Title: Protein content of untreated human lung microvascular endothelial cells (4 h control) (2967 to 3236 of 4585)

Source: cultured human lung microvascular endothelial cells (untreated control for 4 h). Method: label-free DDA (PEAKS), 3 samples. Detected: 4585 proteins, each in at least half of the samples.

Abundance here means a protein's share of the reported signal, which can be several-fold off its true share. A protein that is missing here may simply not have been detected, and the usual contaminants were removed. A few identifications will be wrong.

Replication factor C subunit 1 (RFC1): 52 ppm; Large ribosomal subunit protein mL62 (MRPL58): 52 ppm; THO complex subunit 2 (THOC2): 52 ppm; Histone deacetylase complex subunit SAP18 (SAP18): 52 ppm; Kinesin-like protein KIF1C (KIF1C): 52 ppm; Ceramide transfer protein (CERT1): 52 ppm; Quinone oxidoreductase-like protein 1 (CRYZL1): 52 ppm; NADH dehydrogenase [ubiquinone] 1 alpha subcomplex subunit 11 (NDUFA11): 52 ppm; Cystatin-C (CST3): 52 ppm; Intersectin-2 (ITSN2): 52 ppm; Ribonucleoprotein PTB-binding 1 (RAVER1): 52 ppm; Squalene monooxygenase (SQLE): 52 ppm; NADH dehydrogenase [ubiquinone] 1 alpha subcomplex assembly factor 3 (NDUFAF3): 51 ppm; Cilia- and flagella-associated protein 20 (CFAP20): 51 ppm; Myelin expression factor 2 (MYEF2): 51 ppm; ATP-dependent RNA helicase DDX18 (DDX18): 51 ppm; Serine/threonine-protein kinase TAO1 (TAOK1): 51 ppm; Beclin-1 (BECN1): 51 ppm; ADP-ribosylation factor-like protein 2-binding protein (ARL2BP): 51 ppm; ADP-ribosylation factor-like protein 8B (ARL8B): 51 ppm; Ribosomal RNA processing protein 1 homolog B (RRP1B): 51 ppm; Phosphatidylinositol 3,4,5-trisphosphate 5-phosphatase 1 (INPP5D): 51 ppm; Ribosome biogenesis regulatory protein homolog (RRS1): 51 ppm; Serine/threonine-protein phosphatase 6 regulatory subunit 1 (PPP6R1): 51 ppm; Short/branched chain specific acyl-CoA dehydrogenase, mitochondrial (ACADSB): 51 ppm; Tyrosyl-DNA phosphodiesterase 1 (TDP1): 51 ppm; BUB3-interacting and GLEBS motif-containing protein ZNF207 (ZNF207): 51 ppm.
Vitamin-K-epoxide reductase (warfarin-sensitive) (VKORC1L1): 51 ppm; Bax inhibitor 1 (TMBIM6): 51 ppm; Pachytene checkpoint protein 2 homolog (TRIP13): 51 ppm; Vacuolar protein-sorting-associated protein 25 (VPS25): 51 ppm; Heparanase (HPSE): 51 ppm; Transcription factor A, mitochondrial (TFAM): 51 ppm; Zinc finger CCCH-type antiviral protein 1-like (ZC3HAV1L): 51 ppm; Serine--tRNA ligase, mitochondrial (SARS2): 51 ppm; Leucine-rich repeat transmembrane protein FLRT2 (FLRT2): 51 ppm; PAX3- and PAX7-binding protein 1 (PAXBP1): 51 ppm; COUP transcription factor 2 (NR2F2): 50 ppm; Sec1 family domain-containing protein 2 (SCFD2): 50 ppm; Large ribosomal subunit protein uL1m (MRPL1): 50 ppm; Serine/threonine-protein phosphatase 2A 56 kDa regulatory subunit epsilon isoform (PPP2R5E): 50 ppm; Tissue factor pathway inhibitor (TFPI): 50 ppm; Mitochondrial import inner membrane translocase subunit (TIMM8B): 50 ppm; Alpha-1,3-mannosyl-glycoprotein 2-beta-N-acetylglucosaminyltransferase (MGAT1): 50 ppm; Alpha-1,6-mannosyl-glycoprotein 2-beta-N-acetylglucosaminyltransferase (MGAT2): 50 ppm; Glutaryl-CoA dehydrogenase, mitochondrial (GCDH): 50 ppm; Microtubule-associated protein RP/EB family member 2 (MAPRE2): 50 ppm; Pentraxin-related protein PTX3 (PTX3): 50 ppm; GPI transamidase component PIG-T (PIGT): 50 ppm; Protein disulfide-isomerase A4 (PDIA4): 50 ppm; Tubulin-specific chaperone cofactor E-like protein (TBCEL): 50 ppm; Golgi-associated PDZ and coiled-coil motif-containing protein (GOPC): 50 ppm; 4'-phosphopantetheine phosphatase (PANK4): 50 ppm; Polypyrimidine tract-binding protein 3 (PTBP3): 50 ppm.
Sodium/hydrogen exchanger 1 (SLC9A1): 50 ppm; AP-1 complex subunit sigma-1A (AP1S1): 50 ppm; TBC1 domain family member 23 (TBC1D23): 50 ppm; Deaminated glutathione amidase (NIT1): 50 ppm; Sulfhydryl oxidase 1 (QSOX1): 50 ppm; Vesicle-associated membrane protein 7 (VAMP7): 50 ppm; PHD finger protein 6 (PHF6): 50 ppm; Armadillo repeat-containing protein 1 (ARMC1): 50 ppm; Anoctamin-6 (ANO6): 50 ppm; WD repeat-containing protein 5 (WDR5): 50 ppm; NADP-dependent malic enzyme (ME1): 50 ppm; Scavenger receptor class F member 1 (SCARF1): 50 ppm; WD repeat domain phosphoinositide-interacting protein 2 (WIPI2): 50 ppm; Kelch-like protein 42 (KLHL42): 50 ppm; Cell division cycle protein 16 homolog (CDC16): 50 ppm; NEDD8 ultimate buster 1 (NUB1): 50 ppm; Zinc finger CCCH domain-containing protein 14 (ZC3H14): 50 ppm; Sodium-coupled neutral amino acid symporter 1 (SLC38A1): 50 ppm; Pyruvate dehydrogenase phosphatase regulatory subunit, mitochondrial (PDPR): 49 ppm; Heat shock cognate 71 kDa protein (HSPA8): 49 ppm; Sorbin and SH3 domain-containing protein 2 (SORBS2): 49 ppm; Cordon-bleu protein-like 1 (COBLL1): 49 ppm; Dedicator of cytokinesis protein 4 (DOCK4): 49 ppm; ADP-ribosylation factor GTPase-activating protein 2 (ARFGAP2): 49 ppm; 5'-AMP-activated protein kinase subunit gamma-2 (PRKAG2): 49 ppm; Molybdopterin molybdenumtransferase (GPHN): 49 ppm; Transforming growth factor-beta receptor-associated protein 1 (TGFBRAP1): 49 ppm.
Peptidyl-prolyl cis-trans isomerase E (PPIE): 49 ppm; AN1-type zinc finger protein 1 (ZFAND1): 49 ppm; Nuclease EXOG, mitochondrial (EXOG): 49 ppm; Poly(rC)-binding protein 2 (PCBP2): 49 ppm; Regulator of nonsense transcripts 2 (UPF2): 49 ppm; NudC domain-containing protein 1 (NUDCD1): 49 ppm; Nucleolar protein 14 (NOP14): 49 ppm; Interferon-induced protein with tetratricopeptide repeats 5 (IFIT5): 49 ppm; GRIP and coiled-coil domain-containing protein 2 (GCC2): 49 ppm; Splicing factor 3B subunit 4 (SF3B4): 49 ppm; Phospholipase D1 (PLD1): 49 ppm; Ras-related protein Rab-22A (RAB22A): 49 ppm; Ribosomal biogenesis protein LAS1L (LAS1L): 49 ppm; Cytochrome c oxidase subunit 1 (MT-CO1): 49 ppm; Ribosome biogenesis protein BOP1 (BOP1): 49 ppm; Large ribosomal subunit protein eL38 (RPL38): 49 ppm; Major prion protein (PRNP): 49 ppm; Ubiquitin carboxyl-terminal hydrolase (USP13): 49 ppm; AKT-interacting protein (AKTIP): 49 ppm; Serine racemase (SRR): 49 ppm; Enoyl-[acyl-carrier-protein] reductase, mitochondrial (MECR): 49 ppm; 3-hydroxyisobutyryl-CoA hydrolase, mitochondrial (HIBCH): 49 ppm; E3 ubiquitin-protein ligase Itchy homolog (ITCH): 48 ppm; RELT-like protein 1 (RELL1): 48 ppm; GA-binding protein alpha chain (GABPA): 48 ppm; E3 ubiquitin-protein ligase HECTD3 (HECTD3): 48 ppm; Protein YIPF3 (YIPF3): 48 ppm.
Pre-mRNA-splicing factor ISY1 homolog (ISY1): 48 ppm; Phosphatidylinositol-3,5-bisphosphate 3-phosphatase MTMR2 (MTMR2): 48 ppm; Coiled-coil domain-containing protein 22 (CCDC22): 48 ppm; Protein YIPF5 (YIPF5): 48 ppm; Cleavage and polyadenylation specificity factor subunit 3 (CPSF3): 48 ppm; DNA topoisomerase 2-alpha (TOP2A): 48 ppm; NADH dehydrogenase [ubiquinone] 1 beta subcomplex subunit 3 (NDUFB3): 48 ppm; Mevalonate kinase (MVK): 48 ppm; Protein wntless homolog (WLS): 48 ppm; 28S ribosomal protein S17, mitochondrial (MRPS17): 48 ppm; Testis-expressed protein 264 (TEX264): 48 ppm; CREB-binding protein (CREBBP): 48 ppm; Exonuclease 3'-5' domain-containing protein 2 (EXD2): 48 ppm; Peptidyl-prolyl cis-trans isomerase (PPIH): 48 ppm; DNA-directed RNA polymerase I subunit RPA2 (POLR1B): 48 ppm; Ribosomal RNA processing protein 1 homolog A (RRP1): 48 ppm; Anaphase-promoting complex subunit 5 (ANAPC5): 48 ppm; Tyrosine-protein kinase receptor UFO (AXL): 48 ppm; Nucleolar protein 4-like (NOL4L): 48 ppm; Palmitoyl-protein thioesterase 1 (PPT1): 48 ppm; Notchless protein homolog 1 (NLE1): 48 ppm; Peroxisomal bifunctional enzyme (EHHADH): 48 ppm; Small subunit processome component 20 homolog (UTP20): 48 ppm; Exosome complex component RRP42 (EXOSC7): 48 ppm; IgG receptor FcRn large subunit p51 (FCGRT): 47 ppm; Torsin-1A-interacting protein 1 (TOR1AIP1): 47 ppm; Zinc finger protein ZPR1 (ZPR1): 47 ppm.
Thiopurine S-methyltransferase (TPMT): 47 ppm; Parafibromin (CDC73): 47 ppm; Transcriptional repressor protein YY1 (YY1): 47 ppm; Integrin-linked kinase-associated serine/threonine phosphatase 2C (ILKAP): 47 ppm; Ethanolamine kinase 1 (ETNK1): 47 ppm; ADP-ribosylation factor-like protein 2 (ARL2): 47 ppm; Synaptogyrin-2 (SYNGR2): 47 ppm; Ankyrin repeat and KH domain-containing protein 1 (ANKHD1): 47 ppm; Replication factor C subunit 5 (RFC5): 47 ppm; cAMP-dependent protein kinase catalytic subunit beta (PRKACB): 47 ppm; 45 kDa calcium-binding protein (SDF4): 47 ppm; Phosphoglucomutase-1 (PGM1): 47 ppm; ARF GTPase-activating protein GIT2 (GIT2): 47 ppm; Arginyl-tRNA--protein transferase 1 (ATE1): 47 ppm; COMM domain-containing protein 4 (COMMD4): 47 ppm; BRI3-binding protein (BRI3BP): 47 ppm; Protein THEM6 (THEM6): 47 ppm; Ribosome quality control complex subunit TCF25 (TCF25): 47 ppm; Alanyl-tRNA editing protein Aarsd1 (AARSD1): 47 ppm; Alpha-N-acetylglucosaminidase (NAGLU): 46 ppm; Pleiotropic regulator 1 (PLRG1): 46 ppm; Actin-related protein 2/3 complex subunit 1A (ARPC1A): 46 ppm; Nuclear pore complex protein Nup214 (NUP214): 46 ppm; Aldehyde dehydrogenase 1A1 (ALDH1A1): 46 ppm; Ribonucleases P/MRP protein subunit POP1 (POP1): 46 ppm; Negative elongation factor C/D (NELFCD): 46 ppm; 3'-5' RNA helicase YTHDC2 (YTHDC2): 46 ppm.
Proline-rich AKT1 substrate 1 (AKT1S1): 46 ppm; Endoplasmic reticulum-Golgi intermediate compartment protein 3 (ERGIC3): 46 ppm; ATP-dependent clpX-like chaperone, mitochondrial (CLPX): 46 ppm; DNA-directed RNA polymerase I subunit D (POLR1D): 46 ppm; Protein Njmu-R1 (C17orf75): 46 ppm; Inactive tyrosine-protein kinase PEAK1 (PEAK1): 46 ppm; Kelch repeat and BTB domain-containing protein 11 (KBTBD11): 46 ppm; STE20/SPS1-related proline-alanine-rich protein kinase (STK39): 46 ppm; Mitotic spindle assembly checkpoint protein MAD1 (MAD1L1): 46 ppm; ER lumen protein-retaining receptor 1 (KDELR1): 46 ppm; YLP motif-containing protein 1 (YLPM1): 46 ppm; Inositol 1,4,5-trisphosphate receptor (ITPR1): 46 ppm; 3',5'-cyclic-AMP phosphodiesterase 4B (PDE4B): 46 ppm; Secretory carrier-associated membrane protein 2 (SCAMP2): 46 ppm; Protein enabled homolog (ENAH): 46 ppm; Vacuolar protein sorting-associated protein 52 homolog (VPS52): 46 ppm; WD repeat-containing protein 43 (WDR43): 46 ppm; E3 ubiquitin-protein ligase RNF114 (RNF114): 46 ppm; Vesicle-associated membrane protein 3 (VAMP3): 46 ppm; Guanine nucleotide-binding protein subunit beta-4 (GNB4): 46 ppm; Patatin-like phospholipase domain-containing protein 6 (PNPLA6): 46 ppm; MICOS complex subunit MIC25 (CHCHD6): 46 ppm; Vacuolar protein sorting-associated protein 8 homolog (VPS8): 46 ppm; Major facilitator superfamily domain-containing protein 10 (MFSD10): 46 ppm; Pumilio homolog 3 (PUM3): 46 ppm; Sister chromatid cohesion protein PDS5 homolog B (PDS5B): 46 ppm; GTP-binding protein 4 (GTPBP4): 46 ppm.
Required for meiotic nuclear division protein 1 homolog (RMND1): 46 ppm; Cullin-1 (CUL1): 46 ppm; Integrin alpha-1 (ITGA1): 46 ppm; Flotillin-2 (FLOT2): 45 ppm; ABI gene family member 3 (ABI3): 45 ppm; Vacuolar protein sorting-associated protein 41 homolog (VPS41): 45 ppm; Secretory carrier-associated membrane protein 1 (SCAMP1): 45 ppm; RING-type E3 ubiquitin transferase (RNF13): 45 ppm; LIM domain-containing protein 1 (LIMD1): 45 ppm; GTPase IMAP family member 6 (GIMAP6): 45 ppm; Iron-sulfur clusters transporter ABCB7, mitochondrial (ABCB7): 45 ppm; Bisphosphoglycerate mutase (BPGM): 45 ppm; Nucleoporin p58/p45 (NUP58): 45 ppm; Presenilin-1 (PSEN1): 45 ppm; Peptidylprolyl isomerase (FKBP11): 45 ppm; Mitogen-activated protein kinase kinase kinase kinase 5 (MAP4K5): 45 ppm; Myeloid-associated differentiation marker (MYADM): 45 ppm; Ubiquitin-conjugating enzyme E2 A (UBE2A): 45 ppm; Vesicle transport through interaction with t-SNAREs homolog 1B (VTI1B): 45 ppm; Hydroxymethylbilane synthase (HMBS): 45 ppm; Splicing factor, arginine/serine-rich 19 (SCAF1): 45 ppm; Pre-mRNA-splicing factor RBM22 (RBM22): 45 ppm; Ribosomal protein S6 kinase (RPS6KA4): 45 ppm; Lysosomal acid phosphatase (ACP2): 45 ppm; Protein IMPACT (IMPACT): 45 ppm; Ribosomal RNA-processing protein 8 (RRP8): 45 ppm; RILP-like protein 1 (RILPL1): 45 ppm.
Conserved oligomeric Golgi complex subunit 4 (COG4): 45 ppm; Guided entry of tail-anchored proteins factor (CAMLG): 45 ppm; Transmembrane protein 263 (TMEM263): 45 ppm; Selenoprotein M (SELENOM): 45 ppm; PIH1 domain-containing protein 1 (PIH1D1): 45 ppm; Long-chain-fatty-acid--CoA ligase 5 (ACSL5): 45 ppm; TBC1 domain family member 15 (TBC1D15): 45 ppm; CCR4-NOT transcription complex subunit 9 (CNOT9): 45 ppm; Regulator of G-protein signaling 3 (RGS3): 45 ppm; Ribosomal protein uL30-like (RPL7L1): 45 ppm; Peflin (PEF1): 45 ppm; Interferon regulatory factor 3 (IRF3): 45 ppm; Autophagy-related protein 16-1 (ATG16L1): 45 ppm; Ras-related protein Rab-24 (RAB24): 45 ppm; Constitutive coactivator of peroxisome proliferator-activated receptor gamma (FAM120B): 45 ppm; Dedicator of cytokinesis protein 5 (DOCK5): 45 ppm; Thiamine pyrophosphokinase 1 (TPK1): 45 ppm; Signal transducer and activator of transcription (STAT2): 45 ppm; Negative elongation factor B (NELFB): 45 ppm; Plasminogen activator inhibitor 2 (SERPINB2): 44 ppm; AP-3 complex subunit sigma-1 (AP3S1): 44 ppm; KH domain-containing RNA-binding protein QKI (QKI): 44 ppm; Neurochondrin (NCDN): 44 ppm; Cancer-related nucleoside-triphosphatase (NTPCR): 44 ppm; 2-oxoisovalerate dehydrogenase subunit beta, mitochondrial (BCKDHB): 44 ppm; Diacylglycerol kinase zeta (DGKZ): 44 ppm; MICAL-like protein 1 (MICALL1): 44 ppm.
PTB domain-containing engulfment adapter protein 1 (GULP1): 44 ppm; Complex III assembly factor LYRM7 (LYRM7): 44 ppm; Alpha- and gamma-adaptin-binding protein p34 (AAGAB): 44 ppm; Protein YIF1A (YIF1A): 44 ppm; Rho GTPase-activating protein 12 (ARHGAP12): 44 ppm; Exosome complex component RRP41 (EXOSC4): 44 ppm; Calcium homeostasis modulator protein 5 (CALHM5): 44 ppm; Probable ATP-dependent RNA helicase DDX52 (DDX52): 44 ppm; FAD synthase (FLAD1): 44 ppm; CCAAT/enhancer-binding protein zeta (CEBPZ): 44 ppm; Nucleotide exchange factor SIL1 (SIL1): 44 ppm; Proto-oncogene tyrosine-protein kinase Src (SRC): 44 ppm; N(6)-adenosine-methyltransferase catalytic subunit METTL3 (METTL3): 44 ppm; Negative elongation factor A (NELFA): 44 ppm; Bifunctional methylenetetrahydrofolate dehydrogenase/cyclohydrolase, mitochondrial (MTHFD2): 44 ppm; Histone chaperone ASF1A (ASF1A): 44 ppm; Multiple PDZ domain protein (MPDZ): 44 ppm; Regulator of MON1-CCZ1 complex (RMC1): 44 ppm; Rho guanine nucleotide exchange factor 12 (ARHGEF12): 44 ppm; Superoxide dismutase [Mn], mitochondrial (SOD2): 44 ppm; Protein Hikeshi (HIKESHI): 44 ppm; Prefoldin subunit 1 (PFDN1): 44 ppm; DnaJ homolog subfamily C member 1 (DNAJC1): 44 ppm; Lipid droplet-regulating VLDL assembly factor AUP1 (AUP1): 44 ppm; Dickkopf-related protein 3 (DKK3): 44 ppm; GRB2-related adapter protein (GRAP): 44 ppm; F-box/LRR-repeat protein 8 (FBXL8): 44 ppm.